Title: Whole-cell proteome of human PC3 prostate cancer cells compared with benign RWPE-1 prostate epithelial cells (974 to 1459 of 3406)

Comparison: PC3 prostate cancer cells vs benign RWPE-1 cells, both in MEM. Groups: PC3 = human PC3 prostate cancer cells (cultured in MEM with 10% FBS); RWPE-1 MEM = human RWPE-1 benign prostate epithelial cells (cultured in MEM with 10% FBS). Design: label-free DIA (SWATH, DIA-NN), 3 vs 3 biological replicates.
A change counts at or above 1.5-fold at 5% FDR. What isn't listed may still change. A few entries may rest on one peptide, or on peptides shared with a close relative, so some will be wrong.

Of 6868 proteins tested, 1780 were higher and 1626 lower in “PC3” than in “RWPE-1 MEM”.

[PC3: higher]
Gene,Fold change
KIRREL1,3.3-fold
CLIP2,3.3-fold
CYP51A1,3.3-fold
CTH,3.3-fold
SLC37A3,3.3-fold
TBC1D8B,3.3-fold
UNC119B,3.3-fold
CHD1L,3.3-fold
AGAP3,3.3-fold
PLPP3,3.2-fold
ANO10,3.2-fold
XYLB,3.2-fold
LMAN1,3.2-fold
RAF1,3.2-fold
OCRL,3.2-fold
RIN2,3.2-fold
TMCC3,3.2-fold
TCAF1,3.2-fold
IFITM3,3.2-fold
ABCC4,3.2-fold
DOCK7,3.2-fold
SLC25A21,3.2-fold
PMM1,3.2-fold
CAMK1,3.2-fold
SLC16A3,3.2-fold
TMEM120A,3.2-fold
LMO7,3.2-fold
PHKA1,3.2-fold
GOLGA3,3.2-fold
POFUT2,3.2-fold
SH3BP5L,3.2-fold
SEC24D,3.2-fold
MST1R,3.2-fold
RIN1,3.2-fold
SNX13,3.2-fold
CUEDC1,3.2-fold
DCAF5,3.2-fold
BPHL,3.2-fold
AIP,3.1-fold
PIP4P2,3.1-fold
ASAH1,3.1-fold
AP1S2,3.1-fold
CUL7,3.1-fold
ASPH,3.1-fold
CRABP2,3.1-fold
TBX3,3.1-fold
USP40,3.1-fold
ANXA5,3.1-fold
B3GALT6,3.1-fold
SLCO4A1,3.1-fold
DPYSL2,3.1-fold
UBA6,3.1-fold
B3GAT3,3.1-fold
MAN2B1,3.1-fold
ITPA,3.1-fold
HEATR6,3.1-fold
IMPA1,3.1-fold
CD63,3.1-fold
CCDC9B,3.1-fold
SNX14,3.1-fold
NKIRAS1,3.1-fold
RBBP9,3.1-fold
C2CD2L,3.1-fold
DTD1,3.1-fold
GMPPB,3.1-fold
S100A4,3-fold
RGL2,3-fold
FECH,3-fold
UBE3C,3-fold
PIR,3-fold
IQGAP3,3-fold
DNAJB6,3-fold
ESYT2,3-fold
HSCB,3-fold
PGM3,3-fold
OSBPL1A,3-fold
WWTR1,3-fold
TMUB2,3-fold
PLCG1,3-fold
ADGRF1,3-fold
ARL2,3-fold
TRPM4,3-fold
SHARPIN,3-fold
MFSD3,3-fold
SMARCA1,3-fold
TRIQK,2.9-fold
APEH,2.9-fold
P4HB,2.9-fold
TPP1,2.9-fold
FMNL2,2.9-fold
KIAA0319L,2.9-fold
GRB2,2.9-fold
TNS3,2.9-fold
TNPO3,2.9-fold
PGM1,2.9-fold
DLG3,2.9-fold
RELCH,2.9-fold
NRBP2,2.9-fold
BMI1/PCGF2,2.9-fold
ABLIM3,2.9-fold
SUCO,2.9-fold
BUB1B,2.9-fold
CAMKK2,2.9-fold
DYNC1LI1,2.9-fold
FKBP14,2.9-fold
HTT,2.9-fold
ASRGL1,2.9-fold
HGH1,2.9-fold
WIPI2,2.9-fold
MTCL2,2.9-fold
CMC1,2.9-fold
UBE2H,2.9-fold
XPO7,2.9-fold
ACAA1,2.9-fold
TRAM1,2.8-fold
CLTA,2.8-fold
ARFGEF3,2.8-fold
HK2,2.8-fold
PGLS,2.8-fold
PDK1,2.8-fold
TBL2,2.8-fold
PPP1R16A,2.8-fold
SACM1L,2.8-fold
MROH1,2.8-fold
AGPAT3,2.8-fold
LPCAT4,2.8-fold
PPM1F,2.8-fold
TMUB1,2.8-fold
MB21D2,2.8-fold
PIK3R2,2.8-fold
SULF2,2.8-fold
CALR,2.8-fold
ABHD14B,2.8-fold
GNAI2,2.8-fold
SEZ6L2,2.8-fold
UBE2S,2.8-fold
PFKL,2.8-fold
TMEM115,2.8-fold
CASP2,2.8-fold
GMPPA,2.8-fold
DTD2,2.8-fold
KRT18,2.8-fold
PACS1,2.8-fold
MINDY3,2.8-fold
MTMR14,2.8-fold
GNE,2.8-fold
VAT1,2.8-fold
DDAH1,2.7-fold
MPP2,2.7-fold
SORBS3,2.7-fold
VMA22,2.7-fold
SND1,2.7-fold
RDH11,2.7-fold
BBS2,2.7-fold
PRKAA2,2.7-fold
FNTB,2.7-fold
TUSC2,2.7-fold
CDA,2.7-fold
HEMK2,2.7-fold
MTARC2,2.7-fold
CYP2S1,2.7-fold
PDXP,2.7-fold
ATP13A1,2.7-fold
PGK1,2.7-fold
FLNA,2.7-fold
SPIRE1,2.7-fold
ERMP1,2.7-fold
DHRS1,2.7-fold
CTPS2,2.7-fold
PARP9,2.7-fold
ACOX1,2.7-fold
PANK4,2.7-fold
ABCF2,2.7-fold
TMEM63A,2.7-fold
ANTXR2,2.7-fold
USP54,2.7-fold
UCKL1,2.7-fold
CYB561D2,2.7-fold
RUSF1,2.7-fold
CBARP,2.7-fold
FAM117B,2.7-fold
IFT172,2.7-fold
CD55,2.7-fold
FOXP1,2.7-fold
ACADVL,2.7-fold
ERCC6L,2.7-fold
BNIP3,2.7-fold
R3HCC1,2.7-fold
RRM2B,2.7-fold
MTCL1,2.7-fold
DGKE,2.7-fold
UPRT,2.7-fold
TTC12,2.7-fold
ETNK1,2.7-fold
MYO5A,2.7-fold
BCAR3,2.7-fold
SCAP,2.6-fold
CTNNB1,2.6-fold
ANKRD52,2.6-fold
UBE3B,2.6-fold
DPY19L1,2.6-fold
MAP4K3,2.6-fold
NEMF,2.6-fold
D2HGDH,2.6-fold
GMDS,2.6-fold
G6PD,2.6-fold
ATP9B,2.6-fold
MACROH2A2,2.6-fold
PTP4A2,2.6-fold
KANK2,2.6-fold
HSP90B1,2.6-fold
IRF2BPL,2.6-fold
UAP1,2.6-fold
FAR1,2.6-fold
PPP3CB,2.6-fold
DNAJC10,2.6-fold
DPYSL3,2.6-fold
CHMP7,2.6-fold
CUL2,2.6-fold
P4HTM,2.6-fold
UBE4A,2.6-fold
ECT2,2.6-fold
PPP1R3G,2.6-fold
TBC1D5,2.6-fold
TMEM179B,2.6-fold
IFT27,2.6-fold
POMGNT2,2.6-fold
CAT,2.6-fold
PDCD6IP,2.6-fold
KTN1,2.6-fold
TEX264,2.6-fold
BIRC6,2.6-fold
AMPD3,2.6-fold
CFL2,2.6-fold
CDCP1,2.6-fold
CYB5A,2.6-fold
CCDC127,2.6-fold
COX18,2.6-fold
DENND3,2.6-fold
TRADD,2.6-fold
NBAS,2.6-fold
CPNE3,2.6-fold
RHBDF2,2.6-fold

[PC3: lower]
Gene,Fold change
SH3PXD2A,2.8-fold
CASZ1,2.8-fold
APTX,2.7-fold
HINT1,2.7-fold
DOLPP1,2.7-fold
SPHK2,2.7-fold
TAF15,2.7-fold
DDX21,2.7-fold
EXOSC2,2.7-fold
SAFB,2.7-fold
SIGMAR1,2.7-fold
DDX46,2.7-fold
DNLZ,2.7-fold
SRFBP1,2.7-fold
H2BC12/H2BC12L/H2BC5/…,2.7-fold
MBD2,2.7-fold
TAX1BP3,2.7-fold
SFXN2,2.7-fold
CDC42SE2,2.7-fold
CGAS,2.7-fold
HDGF,2.7-fold
ATAD1,2.7-fold
NHSL3,2.7-fold
SPIN1,2.7-fold
ATP5IF1,2.7-fold
SAP18,2.6-fold
TMEM11,2.6-fold
NEDD4,2.6-fold
CWF19L1,2.6-fold
ZMYND11,2.6-fold
CDV3,2.6-fold
ZNF207,2.6-fold
ZC3H18,2.6-fold
WLS,2.6-fold
IDH3A,2.6-fold
METAP1D,2.6-fold
SYNPO,2.6-fold
DDX31,2.6-fold
PRKDC,2.6-fold
DNAJC25,2.6-fold
H3-3A,2.6-fold
MAK16,2.6-fold
TNFAIP2,2.6-fold
SFXN4,2.6-fold
ACIN1,2.6-fold
HIRIP3,2.6-fold
PA2G4,2.6-fold
MTREX,2.6-fold
STAP2,2.6-fold
RASAL2,2.6-fold
TCOF1,2.6-fold
PPT1,2.6-fold
PVR,2.6-fold
HMGB2,2.6-fold
COQ5,2.6-fold
NPM3,2.6-fold
MPC1,2.6-fold
SURF6,2.6-fold
TRAF2,2.6-fold
EXOSC7,2.6-fold
SCD,2.6-fold
TMEM68,2.6-fold
ATAD2,2.5-fold
NR3C1,2.5-fold
COX7A2,2.5-fold
LYPLAL1,2.5-fold
FBXO22,2.5-fold
YARS2,2.5-fold
HMCES,2.5-fold
ADAM10,2.5-fold
EEF1AKMT4,2.5-fold
ERP44,2.5-fold
LLPH,2.5-fold
SH3BP4,2.5-fold
DPYSL5,2.5-fold
H2AZ1/H2AZ2,2.5-fold
KLC3,2.5-fold
C19orf47,2.5-fold
BRD1,2.5-fold
URB2,2.5-fold
EXOSC9,2.5-fold
PNN,2.5-fold
FAIM,2.5-fold
DIAPH1,2.5-fold
RCC2,2.5-fold
SWAP70,2.5-fold
PYM1,2.5-fold
YTHDC1,2.5-fold
GAPVD1,2.5-fold
ATF7IP,2.5-fold
SMC3,2.5-fold
REXO4,2.5-fold
CIR1,2.5-fold
CDK2,2.5-fold
PI3,2.5-fold
ERCC5,2.5-fold
NUFIP2,2.5-fold
DEK,2.5-fold
TMEM97,2.5-fold
RASSF5,2.5-fold
NIFK,2.4-fold
DHX34,2.4-fold
WDR55,2.4-fold
TMPO,2.4-fold
MICALL1,2.4-fold
SPOUT1,2.4-fold
CASP4,2.4-fold
TMBIM6,2.4-fold
CAMK1D,2.4-fold
PCK2,2.4-fold
MISP,2.4-fold
RBM39,2.4-fold
IPO9,2.4-fold
RPF2,2.4-fold
PTAR1,2.4-fold
CACTIN,2.4-fold
CEP43,2.4-fold
CEP350,2.4-fold
MAT2B,2.4-fold
CCDC86,2.4-fold
EBNA1BP2,2.4-fold
UMPS,2.4-fold
NSMCE3,2.4-fold
DDX47,2.4-fold
GTF3C4,2.4-fold
ACTMAP,2.4-fold
SELENOF,2.4-fold
FTL,2.4-fold
CERS6,2.4-fold
RRS1,2.4-fold
DCXR,2.4-fold
IDH3B,2.4-fold
SLC44A1,2.4-fold
H2AC11/H2AC7/H2AC20/…,2.4-fold
FEM1B,2.4-fold
DDX51,2.4-fold
IDH3G,2.4-fold
SPATA33,2.4-fold
ANP32A,2.3-fold
FAM171A2,2.3-fold
CIAPIN1,2.3-fold
RANBP17,2.3-fold
STEAP1,2.3-fold
TM9SF3,2.3-fold
ATP6V0A1,2.3-fold
RSL1D1,2.3-fold
NOP53,2.3-fold
TCP11L1,2.3-fold
HNRNPC,2.3-fold
SELENOT,2.3-fold
DDX59,2.3-fold
ABHD17B,2.3-fold
IFIT3,2.3-fold
URB1,2.3-fold
NIT1,2.3-fold
VTI1A,2.3-fold
MTA3,2.3-fold
EBP,2.3-fold
EXOSC8,2.3-fold
H1-2,2.3-fold
SFT2D3,2.3-fold
NFIA,2.3-fold
CYP4F2,2.3-fold
EXOSC3,2.3-fold
SEPTIN14P20/SEPTIN14,2.3-fold
STAT6,2.3-fold
BAZ1B,2.3-fold
GATC,2.3-fold
BTF3,2.3-fold
LUC7L,2.3-fold
C19orf53,2.3-fold
PRSS8,2.3-fold
TOR1AIP1,2.3-fold
SGTB,2.3-fold
EXOSC10,2.3-fold
MICU2,2.3-fold
ETFA,2.3-fold
NAB2,2.3-fold
SPCS1,2.3-fold
ZCCHC8,2.3-fold
NUDT19,2.3-fold
ATP5MJ,2.3-fold
ARMT1,2.3-fold
NOP10,2.3-fold
PNISR,2.3-fold
FDFT1,2.3-fold
PDE4D,2.3-fold
RAB2A,2.3-fold
TRIM16,2.3-fold
AIFM2,2.3-fold
MRPL1,2.3-fold
HDDC3,2.3-fold
LDHB,2.3-fold
PTPN1,2.3-fold
ESRRB/ESRRA,2.3-fold
PROSER2,2.3-fold
GMPR2,2.3-fold
NOP16,2.2-fold
MTHFSD,2.2-fold
HSPA9,2.2-fold
HNRNPAB,2.2-fold
TOMM40,2.2-fold
GSE1,2.2-fold
RRP12,2.2-fold
TRMT13,2.2-fold
CBR4,2.2-fold
EML2,2.2-fold
RUVBL1,2.2-fold
SRRM2,2.2-fold
SETD7,2.2-fold
GTPBP4,2.2-fold
CWC27,2.2-fold
NMNAT1,2.2-fold
SMN1,2.2-fold
M6PR,2.2-fold
SUN2,2.2-fold
FXN,2.2-fold
PHPT1,2.2-fold
LHPP,2.2-fold
EARS2,2.2-fold
SEPHS1,2.2-fold
MSH3,2.2-fold
TTLL12,2.2-fold
CSNK1A1,2.2-fold
IL6ST,2.2-fold
HMGB1,2.2-fold
SLC12A6,2.2-fold
MYH14,2.2-fold
CRLF3,2.2-fold
COMTD1,2.2-fold
FCHO2,2.2-fold
RPF1,2.2-fold
SPRYD4,2.2-fold
YME1L1,2.2-fold
ADRB2,2.2-fold
HSD17B4,2.2-fold
PLXNA2,2.2-fold
BAX,2.2-fold
MPZL2,2.2-fold
STK3,2.2-fold
PHAX,2.2-fold
HNRNPH3,2.2-fold
APBB2,2.2-fold